## Protein content of activated mouse CD4 T cells (1 to 344 of 4824)

Naive CD4 T cells were sorted by flow cytometry from mouse lymph nodes and activated for 20 hours on plate-bound anti-CD3 and anti-CD28 antibodies, which mimic antigen receptor engagement and costimulation. These are the control cells of a study on the mRNA cap methyltransferase CMTR1, so their CMTR1 is intact.

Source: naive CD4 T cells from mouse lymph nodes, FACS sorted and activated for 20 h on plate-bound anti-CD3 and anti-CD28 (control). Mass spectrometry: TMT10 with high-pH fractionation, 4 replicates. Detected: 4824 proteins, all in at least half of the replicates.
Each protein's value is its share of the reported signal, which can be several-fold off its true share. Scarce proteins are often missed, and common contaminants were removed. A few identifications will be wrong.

gene name	name	abundance (ppm)
Actb	Actin, cytoplasmic 1	8200
Myh9	Myosin-9	6000
Hist1h2bp/H2bc12/H2bc3/…	Histone H2B type 1-P	5800
Lcp1	Plastin-2	5000
Hsp90ab1	Heat shock protein HSP 90-beta	3700
Hspa8	Heat shock cognate 71 kDa protein	3400
Pkm	Pyruvate kinase PKM	3400
Hnrnpa2b1	Heterogeneous nuclear ribonucleoproteins A2/B1	3300
Atp5f1b	ATP synthase F(1) complex catalytic subunit beta, mitochondrial	2800
Plec	Plectin	2700
H4c1	Histone H4	2700
Dync1h1	Cytoplasmic dynein 1 heavy chain 1	2600
Actn4	Alpha-actinin-4	2600
Eif3a	Eukaryotic translation initiation factor 3 subunit A	2500
Eef2	Elongation factor 2	2500
Eif4a1	Eukaryotic initiation factor 4A-I	2500
Tubb5/Tubb2b/Tubb2a/…	Tubulin beta-5 chain	2400
Hnrnpa3	Heterogeneous nuclear ribonucleoprotein A3	2400
Vim	Vimentin	2400
Tln1	Talin-1	2300
Rps27a/Uba52/Ubb/…	Ubiquitin-ribosomal protein eS31 fusion protein	2200
Hnrnpa1	Heterogeneous nuclear ribonucleoprotein A1	2100
Hnrnpk	Heterogeneous nuclear ribonucleoprotein K	2100
Ddx3x/D1Pas1	ATP-dependent RNA helicase DDX3X	2100
Fasn	Fatty acid synthase	2100
Pabpc1	Polyadenylate-binding protein 1	2100
Nono	Non-POU domain-containing octamer-binding protein	2000
Vcp	Transitional endoplasmic reticulum ATPase	2000
Lmnb1	Lamin-B1	2000
Cltc	Clathrin heavy chain 1	2000
Atp5f1a	ATP synthase F(1) complex subunit alpha, mitochondrial	2000
Snrnp200	U5 small nuclear ribonucleoprotein 200 kDa helicase	2000
Ddx5	Probable ATP-dependent RNA helicase DDX5	2000
Prpf8	Pre-mRNA-processing-splicing factor 8	1900
Tuba1c	Tubulin alpha-1C chain	1900
Msn	Moesin	1900
Hnrnpm	Heterogeneous nuclear ribonucleoprotein M	1900
Flna	Filamin-A	1800
Uba1	Ubiquitin-like modifier-activating enzyme 1	1800
H3-3a/H3c2/H3c1/…	Histone H3.3	1800
Rps3	Small ribosomal subunit protein uS3	1800
Atp1a1	Sodium/potassium-transporting ATPase subunit alpha-1	1800
Sptan1	Spectrin alpha chain, non-erythrocytic 1	1700
Tpr	Nucleoprotein TPR	1700
Srsf1	Serine/arginine-rich splicing factor 1	1700
Dnmt1	DNA (cytosine-5)-methyltransferase 1	1600
Ptprc	Receptor-type tyrosine-protein phosphatase C	1600
Rack1	Small ribosomal subunit protein RACK1	1600
Ppia	Peptidyl-prolyl cis-trans isomerase A	1600
Vars1	Valine--tRNA ligase	1600
Sptbn1	Spectrin beta chain, non-erythrocytic 1	1600
Mcm6	DNA replication licensing factor MCM6	1500
Sf3b3	Splicing factor 3B subunit 3	1500
Cad	Multifunctional protein CAD	1500
Macf1	Microtubule-actin cross-linking factor 1, isoforms 1/2/3/4	1500
Cct4	T-complex protein 1 subunit delta	1500
Snd1	Staphylococcal nuclease domain-containing protein 1	1500
Dhx9	ATP-dependent RNA helicase A	1400
Anxa6	Annexin A6	1400
Mcm5	DNA replication licensing factor MCM5	1400
Mcm2	DNA replication licensing factor MCM2	1400
Mcm3	DNA replication licensing factor MCM3	1400
Kpnb1	Importin subunit beta-1	1400
Hspa4	Heat shock 70 kDa protein 4	1400
Hnrnpu	Heterogeneous nuclear ribonucleoprotein U	1300
Ncl	Nucleolin	1300
Phb2	Prohibitin-2	1300
Tkt	Transketolase	1300
Cct8	T-complex protein 1 subunit theta	1300
Tcp1	T-complex protein 1 subunit alpha	1300
Mcm7	DNA replication licensing factor MCM7	1300
Acly	ATP-citrate synthase	1300
Dhx15	ATP-dependent RNA helicase DHX15	1300
Pdia3	Protein disulfide-isomerase A3	1200
Psmc2	26S proteasome regulatory subunit 7	1200
Actr3	Actin-related protein 3	1200
Cct3	T-complex protein 1 subunit gamma	1200
Dock8	Dedicator of cytokinesis protein 8	1200
Srsf2	Serine/arginine-rich splicing factor 2	1200
Matr3	Matrin-3	1200
Pfn1	Profilin-1	1200
Aldoa	Fructose-bisphosphate aldolase A	1200
Hsp90aa1	Heat shock protein HSP 90-alpha	1200
Cct2	T-complex protein 1 subunit beta	1200
Copa	Coatomer subunit alpha	1200
Tpm3	Tropomyosin alpha-3 chain	1200
Actn1	Alpha-actinin-1	1200
Arhgef1	Rho guanine nucleotide exchange factor 1	1100
Eif3c	Eukaryotic translation initiation factor 3 subunit C	1100
Dock2	Dedicator of cytokinesis protein 2	1100
Eif4g1	Eukaryotic translation initiation factor 4 gamma 1	1100
Hspa5	Endoplasmic reticulum chaperone BiP	1100
Gapdh	Glyceraldehyde-3-phosphate dehydrogenase	1100
Mybbp1a	Myb-binding protein 1A	1100
Sfpq	Splicing factor, proline- and glutamine-rich	1100
Coro1a	Coronin-1A	1100
Rbmxl1	RNA binding motif protein, X-linked-like-1	1100
Pcbp2	Poly(rC)-binding protein 2	1100
Rps14	Small ribosomal subunit protein uS11	1100
Eftud2	116 kDa U5 small nuclear ribonucleoprotein component	1100
Eif4b	Eukaryotic translation initiation factor 4B	1100
Trim28	Transcription intermediary factor 1-beta	1000
Dars1	Aspartate--tRNA ligase, cytoplasmic	1000
Psma6	Proteasome subunit alpha type-6	1000
Eno1	Alpha-enolase	1000
Rps3a	Small ribosomal subunit protein eS1	1000
Eif3b	Eukaryotic translation initiation factor 3 subunit B	1000
Iqgap1	Ras GTPase-activating-like protein IQGAP1	1000
Atic	Bifunctional purine biosynthesis protein ATIC	1000
Prpf6	Pre-mRNA-processing factor 6	1000
Eif2s1	Eukaryotic translation initiation factor 2 subunit 1	990
Rps18	Small ribosomal subunit protein uS13	980
Rps8	Small ribosomal subunit protein eS8	980
Smarca5	SWI/SNF-related matrix-associated actin-dependent regulator of chromatin subfamily A member 5	970
Arhgap45	Rho GTPase-activating protein 45	970
Cnot1	CCR4-NOT transcription complex subunit 1	960
Npm1	Nucleophosmin	960
Ppp2cb/Ppp2ca	Serine/threonine-protein phosphatase 2A catalytic subunit beta isoform	960
Aco2	Aconitate hydratase, mitochondrial	960
Rasal3	RAS protein activator like-3	960
Ptpn6	Tyrosine-protein phosphatase non-receptor type 6	960
Smc3	Structural maintenance of chromosomes protein 3	950
Smarca4	SWI/SNF-related matrix-associated actin-dependent regulator of chromatin subfamily A member 4	940
Eef1a1	Elongation factor 1-alpha 1	940
Nsfl1c	NSFL1 cofactor p47	940
Ddx46	Probable ATP-dependent RNA helicase DDX46	940
Psmd3	26S proteasome non-ATPase regulatory subunit 3	940
Ubr4	E3 ubiquitin-protein ligase UBR4	930
Dpp3	Dipeptidyl peptidase 3	930
H2ac12/Hist1h2af/H2ac25/…	Histone H2A type 1-H	930
Cotl1	Coactosin-like protein	930
Hspa9	Stress-70 protein, mitochondrial	930
Ganab	Neutral alpha-glucosidase AB	920
Hspd1	60 kDa heat shock protein, mitochondrial	920
Septin7	Septin-7	920
Cyrib	CYFIP-related Rac1 interactor B	920
Phb1	Prohibitin 1	920
Hsp90b1	Endoplasmin	910
H2-D1/H2-L	H-2 class I histocompatibility antigen, D-B alpha chain	910
Rpl13	Large ribosomal subunit protein eL13	910
Ddb1	DNA damage-binding protein 1	910
Ywhae	14-3-3 protein epsilon	910
Lrpprc	Leucine-rich PPR motif-containing protein, mitochondrial	910
Capzb	F-actin-capping protein subunit beta	900
Huwe1	E3 ubiquitin-protein ligase HUWE1	890
Hk1	Hexokinase-1	890
Septin1	Septin-1	890
Abcf1	ATP-binding cassette sub-family F member 1	890
Eif3e	Eukaryotic translation initiation factor 3 subunit E	890
Aldh18a1	Delta-1-pyrroline-5-carboxylate synthase	880
Actr2	Actin-related protein 2	880
Eef1g	Elongation factor 1-gamma	880
Esyt1	Extended synaptotagmin-1	880
Psmc6	26S proteasome regulatory subunit 10B	870
Eprs1	Bifunctional glutamate/proline--tRNA ligase	870
Slc25a5	ADP/ATP translocase 2	860
Ccdc88b	Coiled-coil domain-containing protein 88B	860
Samhd1	Deoxynucleoside triphosphate triphosphohydrolase SAMHD1	860
Pfas	Phosphoribosylformylglycinamidine synthase	860
Srrm2	Serine/arginine repetitive matrix protein 2	860
Pdcd11	Protein RRP5 homolog	850
Ldha	L-lactate dehydrogenase A chain	850
Cluh	Clustered mitochondria protein homolog	850
Fmnl1	Formin-like protein 1	840
Ppp1ca	Serine/threonine-protein phosphatase PP1-alpha catalytic subunit	840
Chd4	Chromodomain-helicase-DNA-binding protein 4	830
Rpl4	Large ribosomal subunit protein uL4	830
Itgb2	Integrin beta-2	830
Arhgef2	Rho guanine nucleotide exchange factor 2	820
Hectd1	E3 ubiquitin-protein ligase HECTD1	820
Myl12b/Myl9	Myosin regulatory light chain 12B	820
Upf1	Regulator of nonsense transcripts 1	820
Rars1	Arginine--tRNA ligase, cytoplasmic	820
Smchd1	Structural maintenance of chromosomes flexible hinge domain-containing protein 1	810
Slc25a12	Electrogenic aspartate/glutamate antiporter SLC25A12, mitochondrial	810
Ranbp2	E3 SUMO-protein ligase RanBP2	810
Smc1a	Structural maintenance of chromosomes protein 1A	810
Gcn1	Stalled ribosome sensor GCN1	800
Rps15a	Small ribosomal subunit protein uS8	800
Nup93	Nuclear pore complex protein Nup93	790
Rock1	Rho-associated protein kinase 1	790
Cap1	Adenylyl cyclase-associated protein 1	790
Myo1g	Unconventional myosin-Ig	790
Cand1	Cullin-associated NEDD8-dissociated protein 1	790
Ddx39a	ATP-dependent RNA helicase DDX39A	790
Mdh2	Malate dehydrogenase, mitochondrial	780
Xab2	Pre-mRNA-splicing factor SYF1	780
Psmd1	26S proteasome non-ATPase regulatory subunit 1	770
Thrap3	Thyroid hormone receptor-associated protein 3	770
Rpl18	Large ribosomal subunit protein eL18	770
Uqcrc1	Cytochrome b-c1 complex subunit 1, mitochondrial	770
Supt5h	Transcription elongation factor SPT5	770
Zap70	Tyrosine-protein kinase ZAP-70	770
Exosc10	Exosome complex component 10	770
Srsf10	Serine/arginine-rich splicing factor 10	760
Uhrf1	E3 ubiquitin-protein ligase UHRF1	760
Rbm14	RNA-binding protein 14	760
Rnf213	E3 ubiquitin-protein ligase RNF213	760
Phgdh	D-3-phosphoglycerate dehydrogenase	760
Prep	Prolyl endopeptidase	760
Nop58	Nucleolar protein 58	760
Glud1	Glutamate dehydrogenase 1, mitochondrial	760
Mcm4	DNA replication licensing factor MCM4	760
Rpl6	Large ribosomal subunit protein eL6	760
Copb2	Coatomer subunit beta'	760
Supt6h	Transcription elongation factor SPT6	750
Ppp2r1a	Serine/threonine-protein phosphatase 2A 65 kDa regulatory subunit A alpha isoform	750
Gart	Trifunctional purine biosynthetic protein adenosine-3	750
Sdha	Succinate dehydrogenase [ubiquinone] flavoprotein subunit, mitochondrial	750
Top2b	DNA topoisomerase 2-beta	740
Utp20	Small subunit processome component 20 homolog	740
Nsun2	RNA cytosine C(5)-methyltransferase NSUN2	740
Mdh1	Malate dehydrogenase, cytoplasmic	740
Rps11	Small ribosomal subunit protein uS17	740
Dis3	Exosome complex exonuclease RRP44	730
Hsph1	Heat shock protein 105 kDa	730
Cyfip2	Cytoplasmic FMR1-interacting protein 2	730
Atad3a	ATPase family AAA domain-containing protein 3A	730
Gpd2	Glycerol-3-phosphate dehydrogenase, mitochondrial	730
Adss2	Adenylosuccinate synthetase isozyme 2	730
Ipo5	Importin-5	730
Baz1b	Tyrosine-protein kinase BAZ1B	730
Acaca	Acetyl-CoA carboxylase 1	730
Ddx21	Nucleolar RNA helicase 2	720
Nup98	Nuclear pore complex protein Nup98-Nup96	720
Psmc1	26S proteasome regulatory subunit 4	720
Nop56	Nucleolar protein 56	720
Mars1	Methionine--tRNA ligase, cytoplasmic	720
Mthfd1	C-1-tetrahydrofolate synthase, cytoplasmic	720
Iars1	Isoleucine--tRNA ligase, cytoplasmic	720
Psmd2	26S proteasome non-ATPase regulatory subunit 2	720
Atp2a3	Sarcoplasmic/endoplasmic reticulum calcium ATPase 3	720
Dctn1	Dynactin subunit 1	720
Aqr	RNA helicase aquarius	710
H2-K1	H-2 class I histocompatibility antigen, K-B alpha chain	710
Pfkp	ATP-dependent 6-phosphofructokinase, platelet type	710
Rpl27	Large ribosomal subunit protein eL27	700
Elac2	Zinc phosphodiesterase ELAC protein 2	700
Sf3b1	Splicing factor 3B subunit 1	700
Hnrnpul2	Heterogeneous nuclear ribonucleoprotein U-like protein 2	700
Srsf7	Serine/arginine-rich splicing factor 7	690
Ruvbl2	RuvB-like 2	690
Nars1	Asparagine--tRNA ligase, cytoplasmic	690
Pold1	DNA polymerase delta catalytic subunit	690
Supt16h	FACT complex subunit SPT16	680
Sec23b	Protein transport protein Sec23B	680
Rps4x	Small ribosomal subunit protein eS4	680
Hmgb2/Hmgb1	High mobility group protein B2	680
Hdlbp	Vigilin	680
Lmnb2	Lamin-B2	680
Psmc5	26S proteasome regulatory subunit 8	670
Stat1	Signal transducer and activator of transcription 1	670
Rpl22	Large ribosomal subunit protein eL22	670
Rps2	Small ribosomal subunit protein uS5	670
Hnrnpl	Heterogeneous nuclear ribonucleoprotein L	670
Anxa7	Annexin A7	670
Acin1	Apoptotic chromatin condensation inducer in the nucleus	670
Immt	MICOS complex subunit Mic60	670
Got1	Aspartate aminotransferase, cytoplasmic	660
Tmpo	Lamina-associated polypeptide 2, isoforms alpha/zeta	660
Polr2a	DNA-directed RNA polymerase II subunit RPB1	660
Gigyf2	GRB10-interacting GYF protein 2	660
Trap1	Heat shock protein 75 kDa, mitochondrial	660
Hat1	Histone acetyltransferase type B catalytic subunit	660
Ipo7	Importin-7	650
Itgal	Integrin alpha-L	650
Fermt3	Fermitin family homolog 3	650
Sart1	U4/U6.U5 tri-snRNP-associated protein 1	650
Mri1	Methylthioribose-1-phosphate isomerase	650
Mta2	Metastasis-associated protein MTA2	650
Ndufs1	NADH-ubiquinone oxidoreductase 75 kDa subunit, mitochondrial	650
Srrt	Serrate RNA effector molecule homolog	650
Csde1	Cold shock domain-containing protein E1	640
Ddx27	Probable ATP-dependent RNA helicase DDX27	640
Nup210	Nuclear pore membrane glycoprotein 210	640
Usp24	Ubiquitin carboxyl-terminal hydrolase 24	640
Polr2b	DNA-directed RNA polymerase II subunit RPB2	630
Cd5	T-cell surface glycoprotein CD5	630
Uqcrc2	Cytochrome b-c1 complex subunit 2, mitochondrial	630
Tsr1	Pre-rRNA-processing protein TSR1 homolog	630
Sart3	Spliceosome associated factor 3, U4/U6 recycling protein	630
Nup188	Nucleoporin NUP188	630
Trip12	E3 ubiquitin-protein ligase TRIP12	630
Rab7a	Ras-related protein Rab-7a	630
Septin9	Septin-9	630
Usp9x	Ubiquitin carboxyl-terminal hydrolase 9X	630
Naa15	N-alpha-acetyltransferase 15, NatA auxiliary subunit	620
Syncrip	Heterogeneous nuclear ribonucleoprotein Q	620
Nup155	Nuclear pore complex protein Nup155	620
Tcerg1	Transcription elongation regulator 1	620
Lars1	Leucine--tRNA ligase, cytoplasmic	620
Ubr5	E3 ubiquitin-protein ligase UBR5	620
Anxa5	Annexin A5	620
Gtpbp4	GTP-binding protein 4	620
Poldip3	Polymerase delta-interacting protein 3	620
Def6	Differentially expressed in FDCP 6	620
Pdha1	Pyruvate dehydrogenase E1 component subunit alpha, somatic form, mitochondrial	620
Cct7	T-complex protein 1 subunit eta	610
Paics	Bifunctional phosphoribosylaminoimidazole carboxylase/phosphoribosylaminoimidazole succinocarboxamide synthetase	610
Fkbp4	Peptidyl-prolyl cis-trans isomerase FKBP4	610
M6pr	Cation-dependent mannose-6-phosphate receptor	610
Aars1	Alanine--tRNA ligase, cytoplasmic	610
Kbtbd11	Kelch repeat and BTB domain-containing protein 11	610
Ubtf	Nucleolar transcription factor 1	610
Add3	Gamma-adducin	600
Ogt	UDP-N-acetylglucosamine--peptide N-acetylglucosaminyltransferase 110 kDa subunit	600
Eif4a3	Eukaryotic initiation factor 4A-III	600
Lasp1	LIM and SH3 domain protein 1	600
Rbm3	RNA-binding protein 3	600
Ddx17	Probable ATP-dependent RNA helicase DDX17	590
Dnmt3a	DNA (cytosine-5)-methyltransferase 3A	590
Cnbp	CCHC-type zinc finger nucleic acid binding protein	590
Unc45a	Protein unc-45 homolog A	590
Got2	Aspartate aminotransferase, mitochondrial	590
Sin3a	Paired amphipathic helix protein Sin3a	580
Copb1	Coatomer subunit beta	580
Rpl13a	Large ribosomal subunit protein uL13	580
Gimap4	GTPase IMAP family member 4	580
Copg1	Coatomer subunit gamma-1	580
Usp7	Ubiquitin carboxyl-terminal hydrolase 7	580
Pa2g4	Proliferation-associated protein 2G4	580
Pygb	Glycogen phosphorylase, brain form	580
Khsrp	Far upstream element-binding protein 2	580
Anxa11	Annexin A11	580
Gapvd1	GTPase-activating protein and VPS9 domain-containing protein 1	580
Elavl1	ELAV-like protein 1	580
Pcbp1	Poly(rC)-binding protein 1	580
Capn1	Calpain-1 catalytic subunit	580
Rpl7	Large ribosomal subunit protein uL30	570
Zc3hav1	Zinc finger CCCH-type antiviral protein 1	570
Nap1l1	Nucleosome assembly protein 1-like 1	570
Ahcy	Adenosylhomocysteinase	570
Rnf40	E3 ubiquitin-protein ligase BRE1B	570
Stip1	Stress-induced-phosphoprotein 1	570
Rps16	Small ribosomal subunit protein uS9	570
Dnm1l	Dynamin-1-like protein	570
Eif3g	Eukaryotic translation initiation factor 3 subunit G	570
Efl1	Elongation factor-like GTPase 1	570
Rpn1	Dolichyl-diphosphooligosaccharide--protein glycosyltransferase subunit 1	570
Afg2a	ATPase family gene 2 protein homolog A	570
Cpsf1	Cleavage and polyadenylation specificity factor subunit 1	560
Stk10	Serine/threonine-protein kinase 10	560
Hnrnpc	Heterogeneous nuclear ribonucleoproteins C1/C2	560
Crlf3	Cytokine receptor-like factor 3	560

Cytoskeletal proteins lead the list, notably actin, non-muscle myosin-9 and the leukocyte actin-bundling protein plastin-2, followed by chaperones, glycolytic enzymes and RNA-binding proteins. The leukocyte phosphatase CD45 (Ptprc) ranks among the most abundant proteins, consistent with a haematopoietic cell. Abundant translation factors and fatty acid synthase fit cells that have been switched into a growth program by activation.